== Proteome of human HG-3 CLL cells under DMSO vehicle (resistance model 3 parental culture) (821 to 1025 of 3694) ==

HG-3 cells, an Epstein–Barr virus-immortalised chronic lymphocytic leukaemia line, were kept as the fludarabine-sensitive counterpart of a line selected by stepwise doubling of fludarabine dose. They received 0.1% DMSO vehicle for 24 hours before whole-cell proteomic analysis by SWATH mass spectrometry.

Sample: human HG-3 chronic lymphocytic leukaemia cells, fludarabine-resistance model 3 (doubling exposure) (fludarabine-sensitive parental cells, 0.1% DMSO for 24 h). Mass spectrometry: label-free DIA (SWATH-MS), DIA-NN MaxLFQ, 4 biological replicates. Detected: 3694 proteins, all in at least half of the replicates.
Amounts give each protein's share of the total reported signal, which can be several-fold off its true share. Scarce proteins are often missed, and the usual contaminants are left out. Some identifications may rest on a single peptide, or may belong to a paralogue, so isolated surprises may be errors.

- DDX42, ATP-dependent RNA helicase DDX42 [Q86XP3] — 0.028%
- CLUH, Clustered mitochondria protein homolog [O75153] — 0.028%
- PTPRC, Receptor-type tyrosine-protein phosphatase C [P08575] — 0.028%
- MRPL12, Large ribosomal subunit protein bL12m [P52815] — 0.028%
- UGDH, UDP-glucose 6-dehydrogenase [O60701] — 0.028%
- RBBP9, Serine hydrolase RBBP9 [O75884] — 0.028%
- SERBP1, SERPINE1 mRNA-binding protein 1 [Q8NC51] — 0.028%
- RTN4, Reticulon-4 [Q9NQC3] — 0.028%
- SRP9, Signal recognition particle 9 kDa protein [P49458] — 0.028%
- TCOF1, Treacle protein [Q13428] — 0.028%
- MSH6, DNA mismatch repair protein Msh6 [P52701] — 0.028%
- UFD1, Ubiquitin recognition factor in ER-associated degradation protein 1 [Q92890] — 0.028%
- PLPBP, Pyridoxal phosphate homeostasis protein [O94903] — 0.028%
- AGPAT5, 1-acyl-sn-glycerol-3-phosphate acyltransferase epsilon [Q9NUQ2] — 0.028%
- OXSR1, Serine/threonine-protein kinase OSR1 [O95747] — 0.028%
- RASAL3, RAS protein activator like-3 [Q86YV0] — 0.028%
- CSTF2, Cleavage stimulation factor subunit 2 [P33240] — 0.028%
- NT5DC1, 5'-nucleotidase domain-containing protein 1 [Q5TFE4] — 0.028%
- TRMT112, Multifunctional methyltransferase subunit TRM112-like protein [Q9UI30] — 0.028%
- RO60, RNA-binding protein RO60 [P10155] — 0.028%
- EIF2S2, Eukaryotic translation initiation factor 2 subunit 2 [P20042] — 0.028%
- RAB1A, Ras-related protein Rab-1A [P62820] — 0.028%
- SEPTIN2, Septin-2 [Q15019] — 0.027%
- CHERP, Calcium homeostasis endoplasmic reticulum protein [Q8IWX8] — 0.027%
- SART3, Spliceosome associated factor 3, U4/U6 recycling protein [Q15020] — 0.027%
- CD70, CD70 antigen [P32970] — 0.027%
- NAT10, RNA cytidine acetyltransferase [Q9H0A0] — 0.027%
- ARL3, ADP-ribosylation factor-like protein 3 [P36405] — 0.027%
- PTBP2, Polypyrimidine tract-binding protein 2 [Q9UKA9] — 0.027%, seen in 3 of 4
- NUP93, Nuclear pore complex protein Nup93 [Q8N1F7] — 0.027%
- PSMG1, Proteasome assembly chaperone 1 [O95456] — 0.027%
- TPD52L2, Tumor protein D54 [O43399] — 0.027%
- RPA3, Replication protein A 14 kDa subunit [P35244] — 0.027%
- PGM2, Phosphopentomutase [Q96G03] — 0.027%
- TPP2, Tripeptidyl-peptidase 2 [P29144] — 0.027%
- UFC1, Ubiquitin-fold modifier-conjugating enzyme 1 [Q9Y3C8] — 0.027%
- POLD1, DNA polymerase delta catalytic subunit [P28340] — 0.027%
- EIF4E, Eukaryotic translation initiation factor 4E [P06730] — 0.027%
- DDX47, Probable ATP-dependent RNA helicase DDX47 [Q9H0S4] — 0.027%
- TUBA1C, Tubulin alpha-1C chain [Q9BQE3] — 0.027%
- BACC1, BPTF-associated chromatin complex component 1 [Q8IXM2] — 0.027%
- SMU1, WD40 repeat-containing protein SMU1 [Q2TAY7] — 0.027%
- CHD4, Chromodomain-helicase-DNA-binding protein 4 [Q14839] — 0.027%
- BOLA2, BolA-like protein 2 [Q9H3K6] — 0.027%
- RFC5, Replication factor C subunit 5 [P40937] — 0.027%
- KCNAB2, Voltage-gated potassium channel subunit beta-2 [Q13303] — 0.027%
- TOP2B, DNA topoisomerase 2-beta [Q02880] — 0.027%
- GLUD1, Glutamate dehydrogenase 1, mitochondrial [P00367] — 0.027%
- DNAJB11, DnaJ homolog subfamily B member 11 [Q9UBS4] — 0.027%
- RECQL, ATP-dependent DNA helicase Q1 [P46063] — 0.027%
- ECHS1, Enoyl-CoA hydratase, mitochondrial [P30084] — 0.027%
- FLOT2, Flotillin-2 [Q14254] — 0.027%
- DPP3, Dipeptidyl peptidase 3 [Q9NY33] — 0.027%
- RRP12, RRP12-like protein [Q5JTH9] — 0.027%
- ARF6, ADP-ribosylation factor 6 [P62330] — 0.027%
- EIF2A, Eukaryotic translation initiation factor 2A [Q9BY44] — 0.027%
- PRPSAP2, Phosphoribosyl pyrophosphate synthase-associated protein 2 [O60256] — 0.027%
- GNB2, Guanine nucleotide-binding protein G(I)/G(S)/G(T) subunit beta-2 [P62879] — 0.027%
- SLC25A13, Electrogenic aspartate/glutamate antiporter SLC25A13, mitochondrial [Q9UJS0] — 0.027%
- ZYX, Zyxin [Q15942] — 0.027%
- CHCHD3, MICOS complex subunit MIC19 [Q9NX63] — 0.027%
- IPO4, Importin-4 [Q8TEX9] — 0.026%
- DSTN, Destrin [P60981] — 0.026%
- PPP1CB, Serine/threonine-protein phosphatase PP1-beta catalytic subunit [P62140] — 0.026%
- GRPEL1, GrpE protein homolog 1, mitochondrial [Q9HAV7] — 0.026%
- CDV3, Protein CDV3 homolog [Q9UKY7] — 0.026%
- PTPN1, Tyrosine-protein phosphatase non-receptor type 1 [P18031] — 0.026%
- SMC1A, Structural maintenance of chromosomes protein 1A [Q14683] — 0.026%
- ACTR2, Actin-related protein 2 [P61160] — 0.026%
- GNPNAT1, Glucosamine 6-phosphate N-acetyltransferase [Q96EK6] — 0.026%
- ANP32E, Acidic leucine-rich nuclear phosphoprotein 32 family member E [Q9BTT0] — 0.026%
- DTYMK, Thymidylate kinase [P23919] — 0.026%
- OTUB1, Ubiquitin thioesterase OTUB1 [Q96FW1] — 0.026%
- UGP2, UTP--glucose-1-phosphate uridylyltransferase [Q16851] — 0.026%
- NUP214, Nuclear pore complex protein Nup214 [P35658] — 0.026%
- IGHD, Immunoglobulin heavy constant delta [P01880] — 0.026%
- SUGT1, Protein SGT1 homolog [Q9Y2Z0] — 0.026%
- SNW1, SNW domain-containing protein 1 [Q13573] — 0.026%
- LAMP1, Lysosome-associated membrane glycoprotein 1 [P11279] — 0.026%
- TIMM13, Mitochondrial import inner membrane translocase subunit Tim13 [Q9Y5L4] — 0.026%
- INPP5D, Phosphatidylinositol 3,4,5-trisphosphate 5-phosphatase 1 [Q92835] — 0.026%
- ALOX5AP, Arachidonate 5-lipoxygenase-activating protein [P20292] — 0.026%
- ODF2, Outer dense fiber protein 2 [Q5BJF6] — 0.026%
- DNAJA3, DnaJ homolog subfamily A member 3, mitochondrial [Q96EY1] — 0.026%
- CD58, Lymphocyte function-associated antigen 3 [P19256] — 0.025%
- PPP1CC, Serine/threonine-protein phosphatase PP1-gamma catalytic subunit [P36873] — 0.025%
- RPL13A, Large ribosomal subunit protein uL13 [P40429] — 0.025%
- POLR2L, DNA-directed RNA polymerases I, II, and III subunit RPABC5 [P62875] — 0.025%
- CAT, Catalase [P04040] — 0.025%
- NUP37, Nucleoporin Nup37 [Q8NFH4] — 0.025%
- BDH1, D-beta-hydroxybutyrate dehydrogenase, mitochondrial [Q02338] — 0.025%
- PCNP, PEST proteolytic signal-containing nuclear protein [Q8WW12] — 0.025%
- MYG1, MYG1 exonuclease [Q9HB07] — 0.025%
- SEC23B, Protein transport protein Sec23B [Q15437] — 0.025%
- AP2M1, AP-2 complex subunit mu [Q96CW1] — 0.025%
- EIF3D, Eukaryotic translation initiation factor 3 subunit D [O15371] — 0.025%
- CRIP1, Cysteine-rich protein 1 [P50238] — 0.025%
- DDX27, Probable ATP-dependent RNA helicase DDX27 [Q96GQ7] — 0.025%
- SNX12, Sorting nexin-12 [Q9UMY4] — 0.025%
- ETF1, Eukaryotic peptide chain release factor subunit 1 [P62495] — 0.025%
- TARDBP, TAR DNA-binding protein 43 [Q13148] — 0.025%
- ARL8B, ADP-ribosylation factor-like protein 8B [Q9NVJ2] — 0.025%
- PACSIN2, Protein kinase C and casein kinase substrate in neurons protein 2 [Q9UNF0] — 0.025%
- DAD1, Dolichyl-diphosphooligosaccharide--protein glycosyltransferase subunit DAD1 [P61803] — 0.025%
- TOR1AIP1, Torsin-1A-interacting protein 1 [Q5JTV8] — 0.025%
- M6PR, Cation-dependent mannose-6-phosphate receptor [P20645] — 0.025%
- MRS2, Magnesium transporter MRS2 homolog, mitochondrial [Q9HD23] — 0.025%
- UFL1, E3 UFM1-protein ligase 1 [O94874] — 0.025%
- SRSF5, Serine/arginine-rich splicing factor 5 [Q13243] — 0.025%
- PCK2, Phosphoenolpyruvate carboxykinase [GTP], mitochondrial [Q16822] — 0.025%
- TPD52, Tumor protein D52 [P55327] — 0.025%
- MRTO4, mRNA turnover protein 4 homolog [Q9UKD2] — 0.025%
- PSMD1, 26S proteasome non-ATPase regulatory subunit 1 [Q99460] — 0.025%
- CTBP1, C-terminal-binding protein 1 [Q13363] — 0.025%
- RAB8B, Ras-related protein Rab-8B [Q92930] — 0.024%
- PPM1G, Protein phosphatase 1G [O15355] — 0.024%
- HDLBP, Vigilin [Q00341] — 0.024%
- RPA1, Replication protein A 70 kDa DNA-binding subunit [P27694] — 0.024%
- NDUFA2, NADH dehydrogenase [ubiquinone] 1 alpha subcomplex subunit 2 [O43678] — 0.024%
- NECAP2, Adaptin ear-binding coat-associated protein 2 [Q9NVZ3] — 0.024%
- UBTF, Nucleolar transcription factor 1 [P17480] — 0.024%
- F11R, Junctional adhesion molecule A [Q9Y624] — 0.024%
- SORD, Sorbitol dehydrogenase [Q00796] — 0.024%
- LETM1, Mitochondrial proton/calcium exchanger protein [O95202] — 0.024%
- AFG3L2, Mitochondrial inner membrane m-AAA protease component AFG3L2 [Q9Y4W6] — 0.024%
- TYMP, Thymidine phosphorylase [P19971] — 0.024%
- NDUFA5, NADH dehydrogenase [ubiquinone] 1 alpha subcomplex subunit 5 [Q16718] — 0.024%
- GSS, Glutathione synthetase [P48637] — 0.024%
- CDC5L, Cell division cycle 5-like protein [Q99459] — 0.024%
- AP1M1, AP-1 complex subunit mu-1 [Q9BXS5] — 0.024%
- AGK, Acylglycerol kinase, mitochondrial [Q53H12] — 0.024%
- GLRX5, Glutaredoxin-related protein 5, mitochondrial [Q86SX6] — 0.024%
- ARPP19, cAMP-regulated phosphoprotein 19 [P56211] — 0.024%
- EIF3G, Eukaryotic translation initiation factor 3 subunit G [O75821] — 0.024%
- UCHL5, Ubiquitin carboxyl-terminal hydrolase isozyme L5 [Q9Y5K5] — 0.024%
- PLCG2, 1-phosphatidylinositol 4,5-bisphosphate phosphodiesterase gamma-2 [P16885] — 0.024%
- PRPF31, U4/U6 small nuclear ribonucleoprotein Prp31 [Q8WWY3] — 0.024%
- USP10, Ubiquitin carboxyl-terminal hydrolase 10 [Q14694] — 0.024%
- TOMM5, Mitochondrial import receptor subunit TOM5 homolog [Q8N4H5] — 0.024%
- G3BP2, Ras GTPase-activating protein-binding protein 2 [Q9UN86] — 0.024%
- CISD2, CDGSH iron-sulfur domain-containing protein 2 [Q8N5K1] — 0.024%
- ELAC2, Zinc phosphodiesterase ELAC protein 2 [Q9BQ52] — 0.024%
- PPIL1, Peptidyl-prolyl cis-trans isomerase-like 1 [Q9Y3C6] — 0.024%
- RFC2, Replication factor C subunit 2 [P35250] — 0.024%
- EIF4G2, Eukaryotic translation initiation factor 4 gamma 2 [P78344] — 0.024%
- LMAN2, Vesicular integral-membrane protein VIP36 [Q12907] — 0.024%
- DRG2, Developmentally-regulated GTP-binding protein 2 [P55039] — 0.024%
- RPL32, Large ribosomal subunit protein eL32 [P62910] — 0.024%
- HTATSF1, 17S U2 SnRNP complex component HTATSF1 [O43719] — 0.024%
- UBE2L3, Ubiquitin-conjugating enzyme E2 L3 [P68036] — 0.024%
- NNT, NAD(P) transhydrogenase, mitochondrial [Q13423] — 0.024%
- TRIM4, E3 ubiquitin-protein ligase TRIM4 [Q9C037] — 0.024%
- PNPT1, Polyribonucleotide nucleotidyltransferase 1, mitochondrial [Q8TCS8] — 0.024%
- MTA2, Metastasis-associated protein MTA2 [O94776] — 0.024%
- PSMB10, Proteasome subunit beta type-10 [P40306] — 0.024%
- AKR1B1, Aldo-keto reductase family 1 member B1 [P15121] — 0.023%
- ESD, S-formylglutathione hydrolase [P10768] — 0.023%
- TXNDC5, Thioredoxin domain-containing protein 5 [Q8NBS9] — 0.023%
- BOP1, Ribosome biogenesis protein BOP1 [Q14137] — 0.023%
- EXOSC6, Exosome complex component MTR3 [Q5RKV6] — 0.023%
- RCN1, Reticulocalbin-1 [Q15293] — 0.023%
- SNAP23, Synaptosomal-associated protein 23 [O00161] — 0.023%
- CPSF6, Cleavage and polyadenylation specificity factor subunit 6 [Q16630] — 0.023%
- UBXN1, UBX domain-containing protein 1 [Q04323] — 0.023%
- RFC4, Replication factor C subunit 4 [P35249] — 0.023%
- MRPL39, Large ribosomal subunit protein mL39 [Q9NYK5] — 0.023%
- DIAPH1, Protein diaphanous homolog 1 [O60610] — 0.023%
- DCXR, L-xylulose reductase [Q7Z4W1] — 0.023%
- NUMA1, Nuclear mitotic apparatus protein 1 [Q14980] — 0.023%
- RPIA, Ribose-5-phosphate isomerase [P49247] — 0.023%
- PSMG2, Proteasome assembly chaperone 2 [Q969U7] — 0.023%
- CSRP1, Cysteine and glycine-rich protein 1 [P21291] — 0.023%
- TIMM8A, Mitochondrial import inner membrane translocase subunit Tim8 A [O60220] — 0.023%
- WDR3, WD repeat-containing protein 3 [Q9UNX4] — 0.023%
- PSMB4, Proteasome subunit beta type-4 [P28070] — 0.023%
- DCTN3, Dynactin subunit 3 [O75935] — 0.023%
- PSAP, Prosaposin [P07602] — 0.023%
- MTREX, Exosome RNA helicase MTR4 [P42285] — 0.023%
- XPO1, Exportin-1 [O14980] — 0.023%
- MRPS23, Small ribosomal subunit protein mS23 [Q9Y3D9] — 0.023%
- HSPBP1, Hsp70-binding protein 1 [Q9NZL4] — 0.023%
- MTAP, S-methyl-5'-thioadenosine phosphorylase [Q13126] — 0.023%
- RPS20, Small ribosomal subunit protein uS10 [P60866] — 0.023%
- ATP6V1B2, V-type proton ATPase subunit B, brain isoform [P21281] — 0.023%
- STRAP, Serine-threonine kinase receptor-associated protein [Q9Y3F4] — 0.023%
- MINPP1, Multiple inositol polyphosphate phosphatase 1 [Q9UNW1] — 0.023%
- AGPS, Alkyldihydroxyacetonephosphate synthase, peroxisomal [O00116] — 0.023%
- LRRC47, Leucine-rich repeat-containing protein 47 [Q8N1G4] — 0.023%
- CELF1, CUGBP Elav-like family member 1 [Q92879] — 0.023%
- RPA2, Replication protein A 32 kDa subunit [P15927] — 0.023%
- ASMTL, Probable bifunctional dTTP/UTP pyrophosphatase/methyltransferase protein [O95671] — 0.023%
- TMOD3, Tropomodulin-3 [Q9NYL9] — 0.023%
- NAPRT, Nicotinate phosphoribosyltransferase [Q6XQN6] — 0.023%
- IPO7, Importin-7 [O95373] — 0.023%
- XRN1, 5'-3' exoribonuclease 1 [Q8IZH2] — 0.022%
- TRIM22, E3 ubiquitin-protein ligase TRIM22 [Q8IYM9] — 0.022%
- USP39, Ubiquitin carboxyl-terminal hydrolase 39 [Q53GS9] — 0.022%
- SH3GL1, Endophilin-A2 [Q99961] — 0.022%
- SUPT4H1, Transcription elongation factor SPT4 [P63272] — 0.022%
- GDI1, Rab GDP dissociation inhibitor alpha [P31150] — 0.022%
- PSMD4, 26S proteasome non-ATPase regulatory subunit 4 [P55036] — 0.022%
- HMGB2, High mobility group protein B2 [P26583] — 0.022%
- ANXA11, Annexin A11 [P50995] — 0.022%
- NHP2, H/ACA ribonucleoprotein complex subunit 2 [Q9NX24] — 0.022%
- GON4L, GON-4-like protein [Q3T8J9] — 0.022%